# Proteins in pleural fluid from adults with community-acquired pleural infection [1-277 of 555]

Acellular pleural fluid was collected at recruitment from adults with confirmed community-acquired pleural infection, including empyema. The samples were chosen to cover several bacterial patterns defined by 16S rRNA sequencing, and they are pooled here. In infection, pleural fluid is an exudate: plasma proteins leak across inflamed pleura and mix with products of recruited immune cells, especially neutrophils.

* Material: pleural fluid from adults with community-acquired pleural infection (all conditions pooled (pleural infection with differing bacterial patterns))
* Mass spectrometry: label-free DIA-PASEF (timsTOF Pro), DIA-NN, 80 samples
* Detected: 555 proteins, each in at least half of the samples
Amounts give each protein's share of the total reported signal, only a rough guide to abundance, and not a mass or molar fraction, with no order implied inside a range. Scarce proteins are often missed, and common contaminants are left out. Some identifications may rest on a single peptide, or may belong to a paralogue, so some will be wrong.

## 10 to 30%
* ALB, Albumin [P02768]

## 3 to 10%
* HP, Haptoglobin [P00738]
* IGHG1, Immunoglobulin heavy constant gamma 1 [P01857]
* IGKC, Immunoglobulin kappa constant [P01834]
* IGLL5/IGLC1/IGLC2/…, Immunoglobulin lambda-like polypeptide 5 [B9A064]
* SERPINA1, Alpha-1-antitrypsin [P01009]
* TF, Serotransferrin [P02787]

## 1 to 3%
* APOA1, Apolipoprotein A-I [P02647]
* C3, Complement C3 [P01024]
* HPX, Hemopexin [P02790]
* IGHA1/IGHA2, Immunoglobulin heavy constant alpha 1 [P01876]
* IGHG2, Immunoglobulin heavy constant gamma 2 [P01859]
* IGHV3OR16-9, Immunoglobulin heavy variable 3/OR16-9 (non-functional) [A0A0B4J2B5]
* IGLC2/IGLC3, Immunoglobulin lambda constant 2 [P0DOY2]
* ORM1, Alpha-1-acid glycoprotein 1 [P02763]
* SERPINA3, Alpha-1-antichymotrypsin [P01011]

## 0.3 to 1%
* A2M, Alpha-2-macroglobulin [P01023]
* APOB, Apolipoprotein B-100 [P04114]
* C4A/C4B, Complement C4-A [P0C0L4]
* C4BPA, C4b-binding protein alpha chain [P04003]
* CFB, Complement factor B [P00751]
* CFH, Complement factor H [P08603]
* CP, Ceruloplasmin [P00450]
* CRP, C-reactive protein [P02741]
* FGA, Fibrinogen alpha chain [P02671]
* FGB, Fibrinogen beta chain [P02675]
* FGG, Fibrinogen gamma chain [P02679]
* GC, Vitamin D-binding protein [P02774]
* H4C1, Histone H4 [P62805]
* HBA1, Hemoglobin subunit alpha [P69905]
* HBB, Hemoglobin subunit beta [P68871]
* HBD/HBB/HBG1/…, Hemoglobin subunit delta [P02042]
* IGHG4, Immunoglobulin heavy constant gamma 4 [P01861]
* IGHM, Immunoglobulin heavy constant mu [P01871]
* IGHV3-43/IGHV3-13/IGHV3-7, Immunoglobulin heavy variable 3-43 [A0A0B4J1X8]
* IGHV3-74/IGHV3-33, Immunoglobulin heavy variable 3-74 [A0A0B4J1X5]
* IGKV2D-29/IGKV2D-30, Immunoglobulin kappa variable 2D-29 [A0A075B6S2]
* IGKV3-7, Probable non-functional immunoglobulin kappa variable 3-7 [A0A075B6H7]
* IGKV3D-11/IGKV3-11, Immunoglobulin kappa variable 3D-11 [A0A0A0MRZ8]
* IGKV4-1, Immunoglobulin kappa variable 4-1 [P06312]
* KNG1, Kininogen-1 [P01042]
* ORM2, Alpha-1-acid glycoprotein 2 [P19652]
* S100A8, Protein S100-A8 [P05109]
* SERPINC1, Antithrombin-III [P01008]
* SERPING1, Plasma protease C1 inhibitor [P05155]
* TTR, Transthyretin [P02766]
* VTN, Vitronectin [P04004]

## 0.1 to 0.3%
* A1BG, Alpha-1B-glycoprotein [P04217]
* ACTB/ACTG1, Actin, cytoplasmic 1 [P60709]
* ACTBL2/POTEKP, Beta-actin-like protein 2 [Q562R1]
* AFM, Afamin [P43652]
* AGT, Angiotensinogen [P01019]
* AHSG, Alpha-2-HS-glycoprotein [P02765]
* AMBP, Protein AMBP [P02760]
* APCS, Serum amyloid P-component [P02743]
* APOA4, Apolipoprotein A-IV [P06727]
* APOH, Beta-2-glycoprotein 1 [P02749]
* AZGP1, Zinc-alpha-2-glycoprotein [P25311]
* C4B, Complement C4-B [P0C0L5]
* C9, Complement component C9 [P02748]
* CLU, Clusterin [P10909]
* DISP1, Protein dispatched homolog 1 [Q96F81]
* F2, Prothrombin [P00734]
* FN1, Fibronectin [P02751]
* GAPDH, Glyceraldehyde-3-phosphate dehydrogenase [P04406]
* IGHA2, Immunoglobulin heavy constant alpha 2 [P01877]
* IGHG3, Immunoglobulin heavy constant gamma 3 [P01860]
* IGHV3-49, Immunoglobulin heavy variable 3-49 [A0A0A0MS15]
* IGHV3-64D, Immunoglobulin heavy variable 3-64D [A0A0J9YX35]
* IGKV1D-33/IGKV1-33, Immunoglobulin kappa variable 1D-33 [P01593]
* IGKV3-20, Immunoglobulin kappa variable 3-20 [P01619]
* IGKV3D-20/IGKV3-20, Immunoglobulin kappa variable 3D-20 [A0A0C4DH25]
* IGLV1-47, Immunoglobulin lambda variable 1-47 [P01700]
* ITIH2, Inter-alpha-trypsin inhibitor heavy chain H2 [P19823]
* ITIH4, Inter-alpha-trypsin inhibitor heavy chain H4 [Q14624]
* LCN2, Neutrophil gelatinase-associated lipocalin [P80188]
* LCP1, Plastin-2 [P13796]
* LRG1, Leucine-rich alpha-2-glycoprotein [P02750]
* LTF, Lactotransferrin [P02788]
* MPO, Myeloperoxidase [P05164]
* PLG, Plasminogen [P00747]
* S100A9, Protein S100-A9 [P06702]
* SAA4, Serum amyloid A-4 protein [P35542]
* SERPINA6, Corticosteroid-binding globulin [P08185]
* TIMP1, Metalloproteinase inhibitor 1 [P01033]

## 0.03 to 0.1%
* ABCC2, ATP-binding cassette sub-family C member 2 [Q92887]
* APC2, Adenomatous polyposis coli protein 2 [O95996]
* APOC1, Apolipoprotein C-I [P02654]
* APOC3, Apolipoprotein C-III [P02656]
* APOD, Apolipoprotein D [P05090]
* APOE, Apolipoprotein E [P02649]
* AZU1, Azurocidin [P20160]
* C1QB, Complement C1q subcomponent subunit B [P02746]
* C1QC, Complement C1q subcomponent subunit C [P02747]
* C1S, Complement C1s subcomponent [P09871]
* C2, Complement C2 [P06681]
* C5, Complement C5 [P01031]
* C6, Complement component C6 [P13671]
* C7, Complement component C7 [P10643]
* C8A, Complement component C8 alpha chain [P07357]
* C8G, Complement component C8 gamma chain [P07360]
* CFI, Complement factor I [P05156]
* CPN2, Carboxypeptidase N subunit 2 [P22792]
* CRYBG2, Beta/gamma crystallin domain-containing protein 2 [Q8N1P7]
* ELANE, Neutrophil elastase [P08246]
* FBLN1, Fibulin-1 [P23142]
* GP1BA, Platelet glycoprotein Ib alpha chain [P07359]
* GSN, Gelsolin [P06396]
* HPR, Haptoglobin-related protein [P00739]
* HRG, Histidine-rich glycoprotein [P04196]
* IGHV1-2, Immunoglobulin heavy variable 1-2 [P23083]
* IGHV1OR15-1, Immunoglobulin heavy variable 1/OR15-1 (non-functional) [A0A075B7D0]
* IGHV3-38, Probable non-functional immunoglobulin heavy variable 3-38 [A0A0C4DH36]
* IGHV3-7, Immunoglobulin heavy variable 3-7 [P01780]
* IGHV3-72, Immunoglobulin heavy variable 3-72 [A0A0B4J1Y9]
* IGHV3OR15-7, Immunoglobulin heavy variable 3/OR15-7 (pseudogene) [A0A075B7D8]
* IGHV5-51, Immunoglobulin heavy variable 5-51 [A0A0C4DH38]
* IGKV1-5, Immunoglobulin kappa variable 1-5 [P01602]
* IGKV2D-24/IGKV2-24, Probable non-functional immunoglobulin kappa variable 2D-24 [A0A075B6R9]
* IGKV3D-15, Immunoglobulin kappa variable 3D-15 [A0A087WSY6]
* IGLV3-9/IGLV3-21, Immunoglobulin lambda variable 3-9 [A0A075B6K5]
* ITIH1, Inter-alpha-trypsin inhibitor heavy chain H1 [P19827]
* ITIH3, Inter-alpha-trypsin inhibitor heavy chain H3 [Q06033]
* JCHAIN, Immunoglobulin J chain [P01591]
* KLKB1, Plasma kallikrein [P03952]
* LBP, Lipopolysaccharide-binding protein [P18428]
* LGALS3BP, Galectin-3-binding protein [Q08380]
* LUM, Lumican [P51884]
* LYZ, Lysozyme C [P61626]
* MED23, Mediator of RNA polymerase II transcription subunit 23 [Q9ULK4]
* OTUD4, OTU domain-containing protein 4 [Q01804]
* PFN1, Profilin-1 [P07737]
* PON1, Serum paraoxonase/arylesterase 1 [P27169]
* PON3, Serum paraoxonase/lactonase 3 [Q15166]
* PPIA, Peptidyl-prolyl cis-trans isomerase A [P62937]
* PRTN3, Myeloblastin [P24158]
* RBP4, Retinol-binding protein 4 [P02753]
* RECK, Reversion-inducing cysteine-rich protein with Kazal motifs [O95980]
* SERPINB1, Leukocyte elastase inhibitor [P30740]
* SERPIND1, Heparin cofactor 2 [P05546]
* SERPINF1, Pigment epithelium-derived factor [P36955]
* SERPINF2, Alpha-2-antiplasmin [P08697]
* TALDO1, Transaldolase [P37837]
* ZNF318, Zinc finger protein 318 [Q5VUA4]

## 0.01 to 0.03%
* ACTN4/ACTN1, Alpha-actinin-4 [O43707]
* ACTR2, Actin-related protein 2 [P61160]
* ADAM22, Disintegrin and metalloproteinase domain-containing protein 22 [Q9P0K1]
* ALDOA, Fructose-bisphosphate aldolase A [P04075]
* ANXA2, Annexin A2 [P07355]
* APOA2, Apolipoprotein A-II [P02652]
* APOBR, Apolipoprotein B receptor [Q0VD83]
* APOC2, Apolipoprotein C-II [P02655]
* APOL1, Apolipoprotein L1 [O14791]
* ATRN, Attractin [O75882]
* C1QA, Complement C1q subcomponent subunit A [P02745]
* C1R, Complement C1r subcomponent [P00736]
* C4BPB, C4b-binding protein beta chain [P20851]
* C8B, Complement component C8 beta chain [P07358]
* CAMP, Cathelicidin antimicrobial peptide [P49913]
* CAP1, Adenylyl cyclase-associated protein 1 [Q01518]
* CAT, Catalase [P04040]
* CD14, Monocyte differentiation antigen CD14 [P08571]
* CD5L, CD5 antigen-like [O43866]
* CFHR2, Complement factor H-related protein 2 [P36980]
* CFL1, Cofilin-1 [P23528]
* CLEC3B, Tetranectin [P05452]
* COL1A1, Collagen alpha-1(I) chain [P02452]
* COL3A1, Collagen alpha-1(III) chain [P02461]
* CPN1, Carboxypeptidase N catalytic chain [P15169]
* CSE1L, Exportin-2 [P55060]
* CST3, Cystatin-C [P01034]
* CTSG, Cathepsin G [P08311]
* DDB1, DNA damage-binding protein 1 [Q16531]
* EFEMP1, EGF-containing fibulin-like extracellular matrix protein 1 [Q12805]
* ENO1, Alpha-enolase [P06733]
* ETHE1, Persulfide dioxygenase ETHE1, mitochondrial [O95571]
* EZR/MSN, Ezrin [P15311]
* F10, Coagulation factor X [P00742]
* F12, Coagulation factor XII [P00748]
* F9, Coagulation factor IX [P00740]
* FTL, Ferritin light chain [P02792]
* GCA, Grancalcin [P28676]
* GDI1/GDI2, Rab GDP dissociation inhibitor alpha [P31150]
* GPI, Glucose-6-phosphate isomerase [P06744]
* GPX3, Glutathione peroxidase 3 [P22352]
* H2AC11/H2AC7/H2AC20/…, Histone H2A type 1 [P0C0S8]
* H2BC11/H2BC17/H2BC3/…, Histone H2B type 1-J [P06899]
* H2BC12/H2BC11/H2BC17/…, Histone H2B type 1-K [O60814]
* IGFALS, Insulin-like growth factor-binding protein complex acid labile subunit [P35858]
* IGHD, Immunoglobulin heavy constant delta [P01880]
* IGHV1-18, Immunoglobulin heavy variable 1-18 [A0A0C4DH31]
* IGHV1-3, Immunoglobulin heavy variable 1-3 [A0A0C4DH29]
* IGHV1-46, Immunoglobulin heavy variable 1-46 [P01743]
* IGHV1-69, Immunoglobulin heavy variable 1-69 [P01742]
* IGHV3-15, Immunoglobulin heavy variable 3-15 [A0A0B4J1V0]
* IGHV3-30/IGHV3-30-5, Immunoglobulin heavy variable 3-30 [P01768]
* IGHV3-35, Probable non-functional immunoglobulin heavy variable 3-35 [A0A0C4DH35]
* IGHV3OR16-12, Immunoglobulin heavy variable 3/OR16-12 (non-functional) [A0A075B7B8]
* IGKV1-17, Immunoglobulin kappa variable 1-17 [P01599]
* IGKV1-27/IGKV1-8, Immunoglobulin kappa variable 1-27 [A0A075B6S5]
* IGKV1-39/IGKV1D-39, Immunoglobulin kappa variable 1-39 [P01597]
* IGKV1D-16, Immunoglobulin kappa variable 1D-16 [P01601]
* IGKV2-28/IGKV2D-28, Immunoglobulin kappa variable 2-28 [A0A075B6P5]
* IGLV2-18, Immunoglobulin lambda variable 2-18 [A0A075B6J9]
* IGLV3-10, Immunoglobulin lambda variable 3-10 [A0A075B6K4]
* IGLV3-25/IGLV3-27, Immunoglobulin lambda variable 3-25 [P01717]
* IGLV8-61, Immunoglobulin lambda variable 8-61 [A0A075B6I0]
* IGLV9-49, Immunoglobulin lambda variable 9-49 [A0A0B4J1Y8]
* KCNQ2, Potassium voltage-gated channel subfamily KQT member 2 [O43526]
* LDHA, L-lactate dehydrogenase A chain [P00338]
* LDHB, L-lactate dehydrogenase B chain [P07195]
* LTA4H, Leukotriene A-4 hydrolase [P09960]
* MMP8, Neutrophil collagenase [P22894]
* MMP9, Matrix metalloproteinase-9 [P14780]
* MYH9, Myosin-9 [P35579]
* OLFM4, Olfactomedin-4 [Q6UX06]
* PGD, 6-phosphogluconate dehydrogenase, decarboxylating [P52209]
* PGK1, Phosphoglycerate kinase 1 [P00558]
* PGLYRP2, N-acetylmuramoyl-L-alanine amidase [Q96PD5]
* PKLR, Pyruvate kinase PKLR [P30613]
* PKM, Pyruvate kinase PKM [P14618]
* PLS1, Plastin-1 [Q14651]
* PLTP, Phospholipid transfer protein [P55058]
* POSTN, Periostin [Q15063]
* PROS1, Vitamin K-dependent protein S [P07225]
* PZP, Pregnancy zone protein [P20742]
* RETN, Resistin [Q9HD89]
* SAA1, Serum amyloid A-1 protein [P0DJI8]
* SAA2, Serum amyloid A-2 protein [P0DJI9]
* SERPINA10, Protein Z-dependent protease inhibitor [Q9UK55]
* SERPINA4, Kallistatin [P29622]
* SERPINA7, Thyroxine-binding globulin [P05543]
* SVEP1, Sushi, von Willebrand factor type A, EGF and pentraxin domain-containing protein 1 [Q4LDE5]
* TGFBI, Transforming growth factor-beta-induced protein ig-h3 [Q15582]
* TKT, Transketolase [P29401]
* TM9SF1, Transmembrane 9 superfamily member 1 [O15321]
* TXN, Thioredoxin [P10599]
* VCAN, Versican core protein [P13611]
* VIM, Vimentin [P08670]
* VWF, von Willebrand factor [P04275]
* YWHAQ/YWHAB/YWHAG/…, 14-3-3 protein theta [P27348]
* YWHAZ, 14-3-3 protein zeta/delta [P63104]

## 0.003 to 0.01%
* ACTN1, Alpha-actinin-1 [P12814]
* ACTR3, Actin-related protein 3 [P61158]
* ALMS1, Centrosome-associated protein ALMS1 [Q8TCU4]
* ARHGDIB, Rho GDP-dissociation inhibitor 2 [P52566]
* ARPC2, Actin-related protein 2/3 complex subunit 2 [O15144]
* ARPC4, Actin-related protein 2/3 complex subunit 4 [P59998]
* BCHE, Cholinesterase [P06276]
* BPI, Bactericidal permeability-increasing protein [P17213]
* BTD, Biotinidase [P43251]
* C1RL, Complement C1r subcomponent-like protein [Q9NZP8]
* CAPG, Macrophage-capping protein [P40121]
* CAPZB, F-actin-capping protein subunit beta [P47756]
* CFHR4, Complement factor H-related protein 4 [Q92496]
* CHI3L1, Chitinase-3-like protein 1 [P36222]
* COL1A2, Collagen alpha-2(I) chain [P08123]
* CTSB, Cathepsin B [P07858]
* ECM1, Extracellular matrix protein 1 [Q16610]
* FLNA, Filamin-A [P21333]
* HSP90AA1/HSP90AB1/HSP90AA2P, Heat shock protein HSP 90-alpha [P07900]
* HSPA8, Heat shock cognate 71 kDa protein [P11142]
* IGHV3-43D, Immunoglobulin heavy variable 3-43D [P0DP04]
* IGHV3-64, Immunoglobulin heavy variable 3-64 [A0A075B6Q5]
* IGKV1-16, Immunoglobulin kappa variable 1-16 [P04430]
* IGLV1-36, Immunoglobulin lambda variable 1-36 [A0A0B4J1U3]
* MSN, Moesin [P26038]
* P3H2, Prolyl 3-hydroxylase 2 [Q8IVL5]
* PGAM2/PGAM1, Phosphoglycerate mutase 2 [P15259]
* PSMA6, Proteasome subunit alpha type-6 [P60900]
* PTGDS, Prostaglandin-H2 D-isomerase [P41222]
* RAB15/RAB10/RAB8B, Ras-related protein Rab-15 [P59190]
* RNASE3, Eosinophil cationic protein [P12724]
* TPI1, Triosephosphate isomerase [P60174]
* TPM3, Tropomyosin alpha-3 chain [P06753]
* TTN, Titin [Q8WZ42]
* UBB/UBC/RPS27A/…, Polyubiquitin-B [P0CG47]

The most abundant proteins are plasma proteins: albumin, immunoglobulins, haptoglobin, alpha-1-antitrypsin and transferrin. Acute-phase proteins such as alpha-1-acid glycoprotein, alpha-1-antichymotrypsin and C-reactive protein are also prominent. The neutrophil protein S100-A8 and histone H4 point to neutrophil influx and possibly extracellular traps, and the haemoglobin chains suggest some blood in the fluid.